Title: Collagen type XXI alpha 1 chain (COL21A1), Felis catus

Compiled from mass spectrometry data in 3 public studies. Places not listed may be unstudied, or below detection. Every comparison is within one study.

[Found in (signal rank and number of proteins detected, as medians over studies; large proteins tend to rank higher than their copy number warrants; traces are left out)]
• blood serum: rank 580 of 1600 (1 study)
• oocytes: rank 940 of 3200 (1 study)
• connective tissue: rank 730 of 1800 (1 study)